Danio rerio rpl35 Large ribosomal subunit protein uL29

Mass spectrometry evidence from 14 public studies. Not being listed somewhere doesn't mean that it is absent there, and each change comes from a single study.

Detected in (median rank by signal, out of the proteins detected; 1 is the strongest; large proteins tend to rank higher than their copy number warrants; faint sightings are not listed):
  endothelial cells [rank 97 of 2000 (1 study)]
  larval trunk [rank 220 of 5700 (1 study)]
  PAC2 cells [rank 350 of 6400 (1 study)]
  embryo [rank 290 of 3800 (3 studies, 77 to 420)]
  larva [rank 300 of 3700 (2 studies, 280 to 320)]
  liver [rank 570 of 5200 (1 study)]
  brain [rank 320 of 800 (1 study)]
  atrium [rank 1200 of 5300 (1 study)]
  ventricle [rank 1200 of 5000 (1 study)]
  gastrointestinal tract [rank 950 of 1700 (1 study)]
  eye [rank 1300 of 2700 (1 study)]
  sperm [rank 2600 of 4700 (1 study)]